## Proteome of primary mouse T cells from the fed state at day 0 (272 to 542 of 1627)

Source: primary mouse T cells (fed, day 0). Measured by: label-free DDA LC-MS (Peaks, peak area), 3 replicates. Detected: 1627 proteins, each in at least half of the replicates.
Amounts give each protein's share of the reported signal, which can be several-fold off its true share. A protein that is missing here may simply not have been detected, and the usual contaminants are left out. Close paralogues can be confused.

| gene name | protein | amount (ppm) | detected in |
| --- | --- | --- | --- |
| Dnajc9 | DnaJ homolog subfamily C member 9 | 430 | 3/3 |
| Ndufa4 | Cytochrome c oxidase subunit NDUFA4 | 430 | 3/3 |
| Ywhah | 14-3-3 protein eta | 420 | 3/3 |
| Snrpd3 | Small nuclear ribonucleoprotein Sm D3 | 420 | 3/3 |
| Capza2 | F-actin-capping protein subunit alpha-2 | 420 | 3/3 |
| Stk4 | Serine/threonine-protein kinase 4 | 420 | 3/3 |
| Hcfc1 | Host cell factor 1 | 420 | 3/3 |
| Aldh9a1 | 4-trimethylaminobutyraldehyde dehydrogenase | 420 | 3/3 |
| Rpl15 | Large ribosomal subunit protein eL15 | 420 | 3/3 |
| Serbp1 | SERPINE1 mRNA-binding protein 1 | 420 | 3/3 |
| Pabpc1 | Polyadenylate-binding protein 1 | 410 | 3/3 |
| Psma1 | Proteasome subunit alpha type-1 | 410 | 3/3 |
| Cyrib | CYFIP-related Rac1 interactor B | 410 | 3/3 |
| Hint1 | Adenosine 5'-monophosphoramidase HINT1 | 410 | 3/3 |
| Mapre1 | Microtubule-associated protein RP/EB family member 1 | 410 | 3/3 |
| Ftl1 | Ferritin light chain 1 | 410 | 3/3 |
| Hnrnpul2 | Heterogeneous nuclear ribonucleoprotein U-like protein 2 | 400 | 3/3 |
| Eif5a | Eukaryotic translation initiation factor 5A-1 | 400 | 3/3 |
| Fus | RNA-binding protein FUS | 400 | 3/3 |
| Txn | Thioredoxin | 400 | 3/3 |
| Rab11b | Ras-related protein Rab-11B | 400 | 3/3 |
| Sun2 | SUN domain-containing protein 2 | 390 | 3/3 |
| Calm3 | Calmodulin-3 | 390 | 3/3 |
| U2af2 | Splicing factor U2AF 65 kDa subunit | 390 | 3/3 |
| Myl12b | Myosin regulatory light chain 12B | 390 | 3/3 |
| Gpi | Glucose-6-phosphate isomerase | 390 | 3/3 |
| Rpn1 | Dolichyl-diphosphooligosaccharide--protein glycosyltransferase subunit 1 | 390 | 3/3 |
| Cct5 | T-complex protein 1 subunit epsilon | 380 | 3/3 |
| Limd2 | LIM domain-containing protein 2 | 380 | 3/3 |
| Slc25a12 | Electrogenic aspartate/glutamate antiporter SLC25A12, mitochondrial | 370 | 3/3 |
| Arpc3 | Actin-related protein 2/3 complex subunit 3 | 370 | 3/3 |
| Rab11a | Ras-related protein Rab-11A | 370 | 3/3 |
| Sf3a1 | Splicing factor 3A subunit 1 | 370 | 3/3 |
| Psmd7 | 26S proteasome non-ATPase regulatory subunit 7 | 370 | 3/3 |
| Arpc5 | Actin-related protein 2/3 complex subunit 5 | 370 | 3/3 |
| Tmpo | Lamina-associated polypeptide 2, isoforms beta/delta/epsilon/gamma | 370 | 3/3 |
| Dek | Protein DEK | 370 | 3/3 |
| Dhx15 | ATP-dependent RNA helicase DHX15 | 370 | 3/3 |
| Uqcrc1 | Cytochrome b-c1 complex subunit 1, mitochondrial | 360 | 3/3 |
| Rps28 | Small ribosomal subunit protein eS28 | 360 | 3/3 |
| Rps24 | Small ribosomal subunit protein eS24 | 360 | 3/3 |
| Des | Desmin | 360 | 3/3 |
| Rpl9 | Large ribosomal subunit protein uL6 | 360 | 3/3 |
| Apex1 | DNA repair nuclease/redox regulator APEX1 | 360 | 3/3 |
| Psma8 | Proteasome subunit alpha type-8 | 360 | 3/3 |
| Rps10 | Small ribosomal subunit protein eS10 | 360 | 3/3 |
| Mcm3 | DNA replication licensing factor MCM3 | 350 | 3/3 |
| Ssrp1 | FACT complex subunit SSRP1 | 350 | 3/3 |
| Tap2 | Antigen peptide transporter 2 | 350 | 3/3 |
| Rpl35 | Large ribosomal subunit protein uL29 | 350 | 3/3 |
| Snrnp200 | U5 small nuclear ribonucleoprotein 200 kDa helicase | 350 | 3/3 |
| Ctsd | Cathepsin D | 350 | 3/3 |
| Rpl19 | Large ribosomal subunit protein eL19 | 350 | 3/3 |
| Shmt2 | Serine hydroxymethyltransferase, mitochondrial | 340 | 3/3 |
| Septin9 | Septin-9 | 340 | 3/3 |
| Psmb4 | Proteasome subunit beta type-4 | 340 | 3/3 |
| Anp32a | Acidic leucine-rich nuclear phosphoprotein 32 family member A | 340 | 3/3 |
| Pgd | 6-phosphogluconate dehydrogenase, decarboxylating | 340 | 3/3 |
| Rpl34 | Large ribosomal subunit protein eL34 | 330 | 3/3 |
| Psmb8 | Proteasome subunit beta type-8 | 330 | 3/3 |
| Atp5mg | ATP synthase F(0) complex subunit g, mitochondrial | 330 | 3/3 |
| Ifi214 | Pyrin and HIN domain-containing protein 1-like | 330 | 3/3 |
| Psma5 | Proteasome subunit alpha type-5 | 330 | 3/3 |
| Rpl31 | Large ribosomal subunit protein eL31 | 330 | 3/3 |
| Pdcd4 | Programmed cell death protein 4 | 330 | 3/3 |
| Rab7a | Ras-related protein Rab-7a | 330 | 3/3 |
| Lypla2 | Acyl-protein thioesterase 2 | 330 | 3/3 |
| Capn1 | Calpain-1 catalytic subunit | 330 | 3/3 |
| Phgdh | D-3-phosphoglycerate dehydrogenase | 330 | 3/3 |
| Sfxn3 | Sideroflexin-3 | 320 | 3/3 |
| Atp1a1 | Sodium/potassium-transporting ATPase subunit alpha-1 | 320 | 3/3 |
| Pgk2 | Phosphoglycerate kinase 2 | 320 | 3/3 |
| Etfb | Electron transfer flavoprotein subunit beta | 320 | 3/3 |
| Pak2 | Serine/threonine-protein kinase PAK 2 | 310 | 3/3 |
| Nsfl1c | NSFL1 cofactor p47 | 310 | 3/3 |
| Srrm2 | Serine/arginine repetitive matrix protein 2 | 310 | 3/3 |
| Psmb10 | Proteasome subunit beta type-10 | 310 | 3/3 |
| Prpf8 | Pre-mRNA-processing-splicing factor 8 | 310 | 3/3 |
| Erh | Enhancer of rudimentary homolog | 310 | 3/3 |
| Twf2 | Twinfilin-2 | 310 | 3/3 |
| Pabpn1 | Polyadenylate-binding protein 2 | 310 | 3/3 |
| Srsf7 | Serine/arginine-rich splicing factor 7 | 310 | 3/3 |
| Arhgap45 | Rho GTPase-activating protein 45 | 300 | 3/3 |
| Ruvbl2 | RuvB-like 2 | 300 | 3/3 |
| B2m | Beta-2-microglobulin | 300 | 3/3 |
| Supt16h | FACT complex subunit SPT16 | 300 | 3/3 |
| Ppib | Peptidyl-prolyl cis-trans isomerase B | 300 | 3/3 |
| Prdx2 | Peroxiredoxin-2 | 300 | 3/3 |
| Mocs3 | Adenylyltransferase and sulfurtransferase MOCS3 | 290 | 2/3 |
| Mtco2 | Cytochrome c oxidase subunit 2 | 290 | 3/3 |
| Mthfd1l | Monofunctional C1-tetrahydrofolate synthase, mitochondrial | 290 | 3/3 |
| Rps6 | Small ribosomal subunit protein eS6 | 290 | 3/3 |
| Snd1 | Staphylococcal nuclease domain-containing protein 1 | 290 | 3/3 |
| Top2b | DNA topoisomerase 2-beta | 290 | 3/3 |
| Arpc5l | Actin-related protein 2/3 complex subunit 5-like protein | 290 | 3/3 |
| Rpl35a | Large ribosomal subunit protein eL33 | 290 | 3/3 |
| Vasp | Vasodilator-stimulated phosphoprotein | 290 | 3/3 |
| Dock2 | Dedicator of cytokinesis protein 2 | 290 | 3/3 |
| Nap1l4 | Nucleosome assembly protein 1-like 4 | 290 | 3/3 |
| Cbr1 | Carbonyl reductase [NADPH] 1 | 290 | 3/3 |
| Rpl26 | Large ribosomal subunit protein uL24 | 290 | 3/3 |
| Cand1 | Cullin-associated NEDD8-dissociated protein 1 | 280 | 3/3 |
| Lmnb2 | Lamin-B2 | 280 | 3/3 |
| Tpm1 | Tropomyosin alpha-1 chain | 280 | 3/3 |
| Api5 | Apoptosis inhibitor 5 | 280 | 3/3 |
| Prpf19 | Pre-mRNA-processing factor 19 | 270 | 3/3 |
| Nup210 | Nuclear pore membrane glycoprotein 210 | 270 | 3/3 |
| U2af1 | Splicing factor U2AF 35 kDa subunit | 270 | 3/3 |
| Raly | RNA-binding protein Raly | 270 | 3/3 |
| Evl | Ena/VASP-like protein | 270 | 3/3 |
| Dbi | Acyl-CoA-binding protein | 270 | 3/3 |
| Vars1 | Valine--tRNA ligase | 270 | 3/3 |
| St13 | Hsc70-interacting protein | 270 | 3/3 |
| Ube2n | Ubiquitin-conjugating enzyme E2 N | 270 | 3/3 |
| Ube2i | SUMO-conjugating enzyme UBC9 | 270 | 3/3 |
| Psmd11 | 26S proteasome non-ATPase regulatory subunit 11 | 270 | 3/3 |
| Pcbp2 | Poly(rC)-binding protein 2 | 270 | 3/3 |
| Psmb1 | Proteasome subunit beta type-1 | 270 | 3/3 |
| Rpl24 | Large ribosomal subunit protein eL24 | 260 | 3/3 |
| Sf3b1 | Splicing factor 3B subunit 1 | 260 | 3/3 |
| Ppp2r1a | Serine/threonine-protein phosphatase 2A 65 kDa regulatory subunit A alpha isoform | 260 | 3/3 |
| Usp5 | Ubiquitin carboxyl-terminal hydrolase 5 | 260 | 3/3 |
| Tpi1 | Triosephosphate isomerase | 260 | 3/3 |
| Impa1 | Inositol monophosphatase 1 | 260 | 3/3 |
| Snw1 | SNW domain-containing protein 1 | 260 | 3/3 |
| Crmp1 | Dihydropyrimidinase-related protein 1 | 260 | 3/3 |
| Npm3 | Nucleoplasmin-3 | 260 | 3/3 |
| Gdi2 | Rab GDP dissociation inhibitor beta | 250 | 3/3 |
| Adsl | Adenylosuccinate lyase | 250 | 3/3 |
| Rbbp4 | Histone-binding protein RBBP4 | 250 | 3/3 |
| Mcm2 | DNA replication licensing factor MCM2 | 250 | 3/3 |
| Eif3e | Eukaryotic translation initiation factor 3 subunit E | 250 | 3/3 |
| Rpl5 | Large ribosomal subunit protein uL18 | 250 | 3/3 |
| Septin6 | Septin-6 | 250 | 3/3 |
| Cmpk1 | UMP-CMP kinase | 250 | 3/3 |
| Fkbp1a | Peptidyl-prolyl cis-trans isomerase FKBP1A | 240 | 3/3 |
| Tpt1 | Translationally-controlled tumor protein | 240 | 3/3 |
| Psma4 | Proteasome subunit alpha type-4 | 240 | 3/3 |
| Dnajc8 | DnaJ homolog subfamily C member 8 | 240 | 3/3 |
| Uba1y | Ubiquitin-like modifier-activating enzyme 1 Y | 240 | 3/3 |
| Nono | Non-POU domain-containing octamer-binding protein | 240 | 3/3 |
| Hnrnpab | Heterogeneous nuclear ribonucleoprotein A/B | 240 | 3/3 |
| Mthfd1 | C-1-tetrahydrofolate synthase, cytoplasmic | 240 | 3/3 |
| Tpm2 | Tropomyosin beta chain | 240 | 3/3 |
| Arl6ip5 | PRA1 family protein 3 | 240 | 3/3 |
| Csprs | Component of Sp100-rs | 240 | 3/3 |
| Gpx1 | Glutathione peroxidase 1 | 230 | 3/3 |
| Nme2 | Nucleoside diphosphate kinase B | 230 | 3/3 |
| Atp2a3 | Sarcoplasmic/endoplasmic reticulum calcium ATPase 3 | 230 | 3/3 |
| Rcc1 | Regulator of chromosome condensation | 230 | 3/3 |
| Dcps | m7GpppX diphosphatase | 230 | 3/3 |
| Mapk1 | Mitogen-activated protein kinase 1 | 230 | 3/3 |
| Syncrip | Heterogeneous nuclear ribonucleoprotein Q | 230 | 3/3 |
| Tubb4b | Tubulin beta-4B chain | 230 | 3/3 |
| Tapbp | Tapasin | 230 | 3/3 |
| Vdac3 | Non-selective voltage-gated ion channel VDAC3 | 230 | 3/3 |
| Psip1 | PC4 and SFRS1-interacting protein | 230 | 3/3 |
| Septin1 | Septin-1 | 230 | 3/3 |
| Rhog | Rho-related GTP-binding protein RhoG | 230 | 3/3 |
| Khdrbs1 | KH domain-containing, RNA-binding, signal transduction-associated protein 1 | 230 | 3/3 |
| Arhgap1 | Rho GTPase-activating protein 1 | 230 | 3/3 |
| Eftud2 | 116 kDa U5 small nuclear ribonucleoprotein component | 220 | 3/3 |
| Hmga1 | High mobility group protein HMG-I/HMG-Y | 220 | 3/3 |
| H2ax | Histone H2AX | 220 | 3/3 |
| Parp1 | Poly [ADP-ribose] polymerase 1 | 220 | 3/3 |
| Canx | Calnexin | 220 | 3/3 |
| Sdha | Succinate dehydrogenase [ubiquinone] flavoprotein subunit, mitochondrial | 220 | 3/3 |
| Ybx1 | Y-box-binding protein 1 | 220 | 3/3 |
| Anxa2 | Annexin A2 | 220 | 3/3 |
| Pycard | Apoptosis-associated speck-like protein containing a CARD | 220 | 3/3 |
| Ssb | Lupus La protein homolog | 220 | 3/3 |
| Srsf3 | Serine/arginine-rich splicing factor 3 | 220 | 3/3 |
| Dync1h1 | Cytoplasmic dynein 1 heavy chain 1 | 220 | 3/3 |
| Cdc5l | Cell division cycle 5-like protein | 210 | 3/3 |
| Eif3a | Eukaryotic translation initiation factor 3 subunit A | 210 | 3/3 |
| Eif2s3x | Eukaryotic translation initiation factor 2 subunit 3, X-linked | 210 | 3/3 |
| Matr3 | Matrin-3 | 210 | 3/3 |
| Smarca5 | SWI/SNF-related matrix-associated actin-dependent regulator of chromatin subfamily A member 5 | 210 | 3/3 |
| Tpm4 | Tropomyosin alpha-4 chain | 210 | 3/3 |
| Dnm2 | Dynamin-2 | 210 | 3/3 |
| Ddb1 | DNA damage-binding protein 1 | 210 | 3/3 |
| Ruvbl1 | RuvB-like 1 | 210 | 3/3 |
| Pgm2 | Phosphopentomutase | 210 | 3/3 |
| Arf1 | ADP-ribosylation factor 1 | 210 | 3/3 |
| Actl6a | Actin-like protein 6A | 210 | 3/3 |
| Tln2 | Talin-2 | 210 | 3/3 |
| Hdgf | Hepatoma-derived growth factor | 210 | 3/3 |
| Gstp2 | Glutathione S-transferase P 2 | 210 | 3/3 |
| Idh3a | Isocitrate dehydrogenase [NAD] subunit alpha, mitochondrial | 210 | 3/3 |
| Itgb2 | Integrin beta-2 | 210 | 3/3 |
| Rgs18 | Regulator of G-protein signaling 18 | 200 | 3/3 |
| Anp32c | Putative acidic leucine-rich nuclear phosphoprotein 32 family member C | 200 | 2/3 |
| Psmb2 | Proteasome subunit beta type-2 | 200 | 3/3 |
| Rhoa | Transforming protein RhoA | 200 | 3/3 |
| Grap2 | GRB2-related adaptor protein 2 | 200 | 3/3 |
| Psma6 | Proteasome subunit alpha type-6 | 200 | 3/3 |
| Uggt1 | UDP-glucose:glycoprotein glucosyltransferase 1 | 200 | 3/3 |
| Eif3l | Eukaryotic translation initiation factor 3 subunit L | 200 | 3/3 |
| Fam107b | Protein FAM107B | 200 | 3/3 |
| Lck | Proto-oncogene tyrosine-protein kinase LCK | 200 | 3/3 |
| Hk1 | Hexokinase-1 | 190 | 3/3 |
| Septin7 | Septin-7 | 190 | 3/3 |
| Srrt | Serrate RNA effector molecule homolog | 190 | 3/3 |
| Ppp1ca | Serine/threonine-protein phosphatase PP1-alpha catalytic subunit | 190 | 3/3 |
| Eif2s1 | Eukaryotic translation initiation factor 2 subunit 1 | 190 | 3/3 |
| Magoh | Protein mago nashi homolog | 190 | 3/3 |
| Sf1 | Splicing factor 1 | 190 | 3/3 |
| Pdhb | Pyruvate dehydrogenase E1 component subunit beta, mitochondrial | 190 | 3/3 |
| Rbm8a | RNA-binding protein 8A | 190 | 3/3 |
| Eif4h | Eukaryotic translation initiation factor 4H | 190 | 3/3 |
| Snrpe | Small nuclear ribonucleoprotein E | 190 | 3/3 |
| Rprd1b | Regulation of nuclear pre-mRNA domain-containing protein 1B | 190 | 3/3 |
| Rps17 | Small ribosomal subunit protein eS17 | 190 | 3/3 |
| Fmnl1 | Formin-like protein 1 | 190 | 3/3 |
| Psma2 | Proteasome subunit alpha type-2 | 180 | 3/3 |
| Snrpa1 | U2 small nuclear ribonucleoprotein A' | 180 | 3/3 |
| Otub1 | Ubiquitin thioesterase OTUB1 | 180 | 3/3 |
| Elmo1 | Engulfment and cell motility protein 1 | 180 | 3/3 |
| Rpl21 | Large ribosomal subunit protein eL21 | 180 | 3/3 |
| Zyx | Zyxin | 180 | 3/3 |
| Pdia4 | Protein disulfide-isomerase A4 | 180 | 3/3 |
| Tra2b | Transformer-2 protein homolog beta | 180 | 3/3 |
| Cox5b | Cytochrome c oxidase subunit 5B, mitochondrial | 180 | 3/3 |
| U2af1l4 | Splicing factor U2AF 26 kDa subunit | 180 | 3/3 |
| Hadhb | Trifunctional enzyme subunit beta, mitochondrial | 180 | 3/3 |
| Tsn | Translin | 180 | 3/3 |
| Myo1g | Unconventional myosin-Ig | 180 | 3/3 |
| Esd | S-formylglutathione hydrolase | 180 | 3/3 |
| Sephs1 | Selenide, water dikinase 1 | 180 | 3/3 |
| Btf3 | Transcription factor BTF3 | 180 | 3/3 |
| Rpl27a | Large ribosomal subunit protein uL15 | 180 | 3/3 |
| Acyp1 | Acylphosphatase-1 | 180 | 3/3 |
| Puf60 | Poly(U)-binding-splicing factor PUF60 | 180 | 3/3 |
| Gnai2 | Guanine nucleotide-binding protein G(i) subunit alpha-2 | 180 | 3/3 |
| Eef1b | Elongation factor 1-beta | 180 | 3/3 |
| Tcf7 | Transcription factor 7 | 180 | 3/3 |
| Phpt1 | 14 kDa phosphohistidine phosphatase | 170 | 3/3 |
| Mta2 | Metastasis-associated protein MTA2 | 170 | 3/3 |
| Atp5pd | ATP synthase peripheral stalk subunit d, mitochondrial | 170 | 3/3 |
| Rpl28 | Large ribosomal subunit protein eL28 | 170 | 3/3 |
| Psmb3 | Proteasome subunit beta type-3 | 170 | 3/3 |
| Prkar1a | cAMP-dependent protein kinase type I-alpha regulatory subunit | 170 | 3/3 |
| Lsm8 | U6 snRNA-associated Sm-like protein LSm8 | 170 | 3/3 |
| Hnrnpa0 | Heterogeneous nuclear ribonucleoprotein A0 | 170 | 3/3 |
| Bub3 | Mitotic checkpoint protein BUB3 | 170 | 3/3 |
| Rbm39 | RNA-binding protein 39 | 170 | 3/3 |
| Pcna | Proliferating cell nuclear antigen | 170 | 3/3 |
| Pml | Protein PML | 170 | 3/3 |
| Ganab | Neutral alpha-glucosidase AB | 170 | 3/3 |
| Acin1 | Apoptotic chromatin condensation inducer in the nucleus | 170 | 3/3 |
| Smu1 | WD40 repeat-containing protein SMU1 | 170 | 3/3 |
| Smc3 | Structural maintenance of chromosomes protein 3 | 170 | 3/3 |
| Dbnl | Drebrin-like protein | 170 | 3/3 |
| Rhoc | Rho-related GTP-binding protein RhoC | 170 | 3/3 |
| Rassf2 | Ras association domain-containing protein 2 | 160 | 3/3 |
| Fh | Fumarate hydratase, mitochondrial | 160 | 3/3 |
| Pls1 | Plastin-1 | 160 | 3/3 |
| Prdx5 | Peroxiredoxin-5, mitochondrial | 160 | 3/3 |
| Rpl10 | Large ribosomal subunit protein uL16 | 160 | 3/3 |
| Mcm6 | DNA replication licensing factor MCM6 | 160 | 3/3 |
| Tuba4a | Tubulin alpha-4A chain | 160 | 3/3 |
| Thrap3 | Thyroid hormone receptor-associated protein 3 | 160 | 3/3 |
| Sars1 | Serine--tRNA ligase, cytoplasmic | 150 | 3/3 |
| Eif3m | Eukaryotic translation initiation factor 3 subunit M | 150 | 3/3 |
| Mbnl1 | Muscleblind-like protein 1 | 150 | 3/3 |
| Cycs | Cytochrome c, somatic | 150 | 3/3 |
| Lgals1 | Galectin-1 | 150 | 3/3 |
| Snrpd1 | Small nuclear ribonucleoprotein Sm D1 | 150 | 3/3 |
| Prmt1 | Protein arginine N-methyltransferase 1 | 150 | 3/3 |
| Crlf3 | Cytokine receptor-like factor 3 | 150 | 3/3 |
| Anxa11 | Annexin A11 | 150 | 3/3 |